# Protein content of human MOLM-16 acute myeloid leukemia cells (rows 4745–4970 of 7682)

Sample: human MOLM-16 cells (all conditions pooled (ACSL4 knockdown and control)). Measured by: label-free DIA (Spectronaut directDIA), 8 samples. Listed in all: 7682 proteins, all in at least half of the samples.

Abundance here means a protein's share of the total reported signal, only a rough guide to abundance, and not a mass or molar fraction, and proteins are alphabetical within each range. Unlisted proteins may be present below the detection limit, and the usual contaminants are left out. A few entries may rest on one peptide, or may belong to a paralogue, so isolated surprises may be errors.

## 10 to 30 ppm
* Mth938 domain-containing protein (AAMDC)
* Protein AATF (AATF)
* ATP-binding cassette sub-family B member 6 (ABCB6)
* Multidrug resistance-associated protein 1 (ABCC1)
* ATP-binding cassette sub-family D member 1 (ABCD1)
* Acyl-coenzyme A thioesterase 2, mitochondrial (ACOT2)
* ADP-dependent glucokinase (ADPGK)
* Arf-GAP with GTPase, ANK repeat and PH domain-containing protein 2 (AGAP2)
* A-kinase anchor protein 10, mitochondrial (AKAP10)
* Probable RNA/DNA demethylase ALKBH6 (ALKBH6)
* Ankyrin repeat domain-containing protein 11 (ANKRD11)
* Rho guanine nucleotide exchange factor 12 (ARHGEF12)
* Arylsulfatase B (ARSB)
* ATPase family AAA domain-containing protein 5 (ATAD5)
* Autophagy protein 5 (ATG5)
* ATPase inhibitor, mitochondrial (ATP5IF1)
* V-type proton ATPase 116 kDa subunit a 1 (ATP6V0A1)
* Serine/threonine-protein kinase ATR (ATR)
* Beta-1,4-galactosyltransferase 1 (B4GALT1)
* Ubiquitin carboxyl-terminal hydrolase BAP1 (BAP1)
* Beclin-1 (BECN1)
* BH3-interacting domain death agonist (BID)
* Bisphosphoglycerate mutase (BPGM)
* BSD domain-containing protein 1 (BSDC1)
* Protein Njmu-R1 (C17orf75)
* UPF0690 protein C1orf52 (C1orf52)
* Carbonic anhydrase 5B, mitochondrial (CA5B)
* Calcium/calmodulin-dependent protein kinase type II subunit gamma (CAMK2G)
* Protein CASC3 (CASC3)
* Coiled-coil domain-containing protein 50 (CCDC50)
* Thyroid transcription factor 1-associated protein 26 (CCDC59)
* Coiled-coil domain-containing protein 85C (CCDC85C)
* CD320 antigen (CD320)
* CD81 antigen (CD81)
* Cell division cycle-associated protein 2 (CDCA2)
* Cyclin-dependent kinase 13 (CDK13)
* H(+)/Cl(-) exchange transporter 7 (CLCN7)
* Dual specificity protein kinase CLK1 (CLK1)
* Dual specificity protein kinase CLK3 (CLK3)
* CKLF-like MARVEL transmembrane domain-containing protein 5 (CMTM5)
* Metal transporter CNNM3 (CNNM3)
* 2-methoxy-6-polyprenyl-1,4-benzoquinol methylase, mitochondrial (COQ5)
* Heme A synthase COX15 (COX15)
* Copper homeostasis protein cutC homolog (CUTC)
* CXXC-type zinc finger protein 5 (CXXC5)
* DET1- and DDB1-associated protein 1 (DDA1)
* Triacylglycerol hydrolase DDHD2 (DDHD2)
* Microprocessor complex subunit DGCR8 (DGCR8)
* Dehydrogenase/reductase SDR family member 13 (DHRS13)
* Endoribonuclease Dicer (DICER1)
* Deoxynucleotidyltransferase terminal-interacting protein 1 (DNTTIP1)
* Dedicator of cytokinesis protein 10 (DOCK10)
* EEIG family member 2 (EEIG2)
* Mitochondrial enolase superfamily member 1 (ENOSF1)
* Exostosin-like 2 (EXTL2)
* Protein FAM114A2 (FAM114A2)
* F-box only protein 3 (FBXO3)
* F-BAR domain only protein 1 (FCHO1)
* Tyrosine-protein kinase Fes/Fps (FES)
* Fidgetin-like protein 1 (FIGNL1)
* Fibronectin type III domain-containing protein 3B (FNDC3B)
* Gigaxonin (GAN)
* Endothelial transcription factor GATA-2 (GATA2)
* GTPase IMAP family member 2 (GIMAP2)
* DNA replication complex GINS protein PSF1 (GINS1)
* GEM-interacting protein (GMIP)
* Golgin subfamily B member 1 (GOLGB1)
* Gasdermin-E (GSDME)
* GTP-binding protein 8 (GTPBP8)
* G2 and S phase-expressed protein 1 (GTSE1)
* Translation factor GUF1, mitochondrial (GUF1)
* Histone H1.10 (H1-10)
* 2-hydroxyacyl-CoA lyase 1 (HACL1)
* Transcription factor HIVEP2 (HIVEP2)
* HLA class I histocompatibility antigen, C alpha chain (HLA-C)
* Protein Hook homolog 1 (HOOK1)
* Hippocalcin-like protein 1 (HPCAL1)
* Heat shock factor protein 1 (HSF1)
* Interferon-induced 35 kDa protein (IFI35)
* Interferon-related developmental regulator 2 (IFRD2)
* Chromatin-remodeling ATPase INO80 (INO80)
* Iron-sulfur cluster assembly enzyme ISCU (ISCU)
* Inositol 1,4,5-trisphosphate-gated calcium channel ITPR3 (ITPR3)
* Protein ITPRID2 (ITPRID2)
* Protein Jade-3 (JADE3)
* KAT8 regulatory NSL complex subunit 3 (KANSL3)
* Histone acetyltransferase KAT2A (KAT2A)
* Kelch repeat and BTB domain-containing protein 8 (KBTBD8)
* Uncharacterized protein KIAA1143 (KIAA1143)
* Kinesin-like protein KIF14 (KIF14)
* Kinesin-like protein KIF20A (KIF20A)
* Putative uncharacterized protein KIRREL3-AS3 (KIRREL3-AS3)
* Small kinetochore-associated protein (KNSTRN)
* Keratin, type II cytoskeletal 8 (KRT8)
* DNA ligase 4 (LIG4)
* LYR motif-containing protein 2 (LYRM2)
* C-Jun-amino-terminal kinase-interacting protein 3 (MAPK8IP3)
* Calcium uniporter regulatory subunit MCUb, mitochondrial (MCUB)
* Mediator of RNA polymerase II transcription subunit 25 (MED25)
* Mediator of RNA polymerase II transcription subunit 26 (MED26)
* N(6)-adenosine-methyltransferase non-catalytic subunit METTL14 (METTL14)
* MICAL-like protein 1 (MICALL1)
* GATOR2 complex protein MIOS (MIOS)
* Molybdenum cofactor biosynthesis protein 1 (MOCS1)
* Mitochondrial fission regulator 1-like (MTFR1L)
* Phosphatidylinositol-3,5-bisphosphate 3-phosphatase MTMR14 (MTMR14)
* Phosphatidylinositol-3,5-bisphosphate 3-phosphatase MTMR8 (MTMR8)
* Myotubularin-related protein 9 (MTMR9)
* Mitochondrial transcription rescue factor 1 (MTRES1)
* Myosin light polypeptide 6 (MYL6)
* Unconventional myosin-XVIIIa (MYO18A)
* N-alpha-acetyltransferase 80 (NAA80)
* Nuclear receptor corepressor 2 (NCOR2)
* Acyl carrier protein, mitochondrial (NDUFAB1)
* NADH dehydrogenase [ubiquinone] 1 alpha subcomplex assembly factor 4 (NDUFAF4)
* NADH dehydrogenase [ubiquinone] 1 beta subcomplex subunit 1 (NDUFB1)
* NADH dehydrogenase [ubiquinone] 1 beta subcomplex subunit 11, mitochondrial (NDUFB11)
* Nucleoside diphosphate kinase, mitochondrial (NME4)
* Protein NPAT (NPAT)
* Histone-lysine N-methyltransferase NSD2 (NSD2)
* Non-structural maintenance of chromosomes element 1 homolog (NSMCE1)
* Nucleoporin NUP42 (NUP42)
* OTU domain-containing protein 5 (OTUD5)
* Polyadenylate-binding protein 5 (PABPC5)
* Pantothenate kinase 2, mitochondrial (PANK2)
* Bifunctional 3'-phosphoadenosine 5'-phosphosulfate synthase 2 (PAPSS2)
* Protein mono-ADP-ribosyltransferase PARP4 (PARP4)
* Programmed cell death protein 2 (PDCD2)
* p53 and DNA damage-regulated protein 1 (PDRG1)
* Peroxisomal targeting signal 2 receptor (PEX7)
* PHD finger protein 10 (PHF10)
* GPI-anchor transamidase component PIGS (PIGS)
* Phosphatidylinositol 4,5-bisphosphate 3-kinase catalytic subunit gamma isoform (PIK3CG)
* PMS1 protein homolog 1 (PMS1)
* DNA polymerase beta (POLB)
* Liprin-alpha-4 (PPFIA4)
* Protein phosphatase 1 regulatory subunit 21 (PPP1R21)
* Serine/threonine-protein kinase D3 (PRKD3)
* Proline-rich protein 3 (PRR3)
* Phosphatidylglycerophosphatase and protein-tyrosine phosphatase 1 (PTPMT1)
* Ras-related protein Rab-27A (RAB27A)
* Ras-related protein Rab-33B (RAB33B)
* Ras-related protein Rab-8B (RAB8B)
* Ras-related C3 botulinum toxin substrate 3 (RAC3)
* RalA-binding protein 1 (RALBP1)
* Ras-specific guanine nucleotide-releasing factor RalGPS2 (RALGPS2)
* Rap guanine nucleotide exchange factor 6 (RAPGEF6)
* RNA-binding motif protein, X-linked 2 (RBMX2)
* DNA-binding protein RFX2 (RFX2)
* RAB7A-interacting MON1-CCZ1 complex subunit 1 (RIMOC1)
* Serine/threonine-protein kinase RIO1 (RIOK1)
* Required for meiotic nuclear division protein 1 homolog (RMND1)
* Mitochondrial mRNA pseudouridine synthase RPUSD3 (RPUSD3)
* Ribosomal RNA processing protein 36 homolog (RRP36)
* NAD(P)H oxidoreductase RTN4IP1, mitochondrial (RTN4IP1)
* Protein RUFY3 (RUFY3)
* Histone deacetylase complex subunit SAP30 (SAP30)
* Lysosome membrane protein 2 (SCARB2)
* Septin-5 (SEPTIN5)
* Histone-lysine N-methyltransferase SETDB1 (SETDB1)
* Sideroflexin-5 (SFXN5)
* SAGA-associated factor 29 (SGF29)
* Sphingosine-1-phosphate lyase 1 (SGPL1)
* Nucleotide exchange factor SIL1 (SIL1)
* Natural resistance-associated macrophage protein 2 (SLC11A2)
* Solute carrier family 25 member 32 (SLC25A32)
* Zinc transporter ZIP1 (SLC39A1)
* Essential MCU regulator, mitochondrial (SMDT1)
* Small integral membrane protein 20 (SMIM20)
* Histone-lysine N-methyltransferase SMYD3 (SMYD3)
* Alpha-synuclein (SNCA)
* Son of sevenless homolog 1 (SOS1)
* Spermatogenesis-associated serine-rich protein 2 (SPATS2)
* Kinetochore protein Spc24 (SPC24)
* Signal transducing adapter molecule 2 (STAM2)
* Transcription initiation factor TFIID subunit 4 (TAF4)
* Transcription initiation factor TFIID subunit 7 (TAF7)
* RISC-loading complex subunit TARBP2 (TARBP2)
* Telomeric repeat-binding factor 2-interacting protein 1 (TERF2IP)
* Transferrin receptor protein 2 (TFR2)
* Transmembrane protein 164 (TMEM164)
* Transmembrane protein 185A (TMEM185A)
* Transmembrane protein 201 (TMEM201)
* Transmembrane protein 223 (TMEM223)
* Transmembrane protein 50B (TMEM50B)
* DNA topoisomerase 2-binding protein 1 (TOPBP1)
* Torsin-3A (TOR3A)
* Tumor necrosis factor receptor type 1-associated DEATH domain protein (TRADD)
* tRNA 2'-phosphotransferase 1 (TRPT1)
* Pseudouridylate synthase TRUB2, mitochondrial (TRUB2)
* tRNA-splicing endonuclease subunit Sen2 (TSEN2)
* Alpha-tocopherol transfer protein-like (TTPAL)
* Tumor suppressor candidate 2 (TUSC2)
* Speckle targeted PIP5K1A-regulated poly(A) polymerase (TUT1)
* Terminal uridylyltransferase 7 (TUT7)
* Thioredoxin-like protein 4B (TXNL4B)
* Thioredoxin reductase 2, mitochondrial (TXNRD2)
* Ubiquitin-associated and SH3 domain-containing protein A (UBASH3A)
* Ubiquitin-conjugating enzyme E2 E3 (UBE2E3)
* Protein unc-119 homolog B (UNC119B)
* Ubiquitin carboxyl-terminal hydrolase 22 (USP22)
* Ubiquitin carboxyl-terminal hydrolase 34 (USP34)
* U3 small nucleolar RNA-associated protein 15 homolog (UTP15)
* Vacuole membrane protein 1 (VMP1)
* Vacuolar protein sorting-associated protein 26C (VPS26C)
* WW domain-binding protein 2 (WBP2)
* WD repeat-containing protein 47 (WDR47)
* WD repeat-containing protein 75 (WDR75)
* E3 ubiquitin-protein ligase XIAP (XIAP)
* Endoribonuclease YbeY (YBEY)
* Protein yippee-like 5 (YPEL5)
* Zinc finger and BTB domain-containing protein 7A (ZBTB7A)
* Zinc fingers and homeoboxes protein 1 (ZHX1)
* Zinc finger MIZ domain-containing protein 1 (ZMIZ1)
* Zinc finger protein 317 (ZNF317)
* Zinc finger protein 346 (ZNF346)
* Zinc finger protein 566 (ZNF566)
* Zinc finger protein 574 (ZNF574)

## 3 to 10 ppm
* Anoctamin-10 (ANO10)
* Phospholipid-transporting ATPase IG (ATP11C)
* LIM and cysteine-rich domains protein 1 (LMCD1)
* Macoilin (MACO1)
* NADH dehydrogenase [ubiquinone] 1 alpha subcomplex subunit 1 (NDUFA1)
* Retinoic acid receptor RXR-beta (RXRB)
* Stearoyl-CoA desaturase (SCD)
* Tonsoku-like protein (TONSL)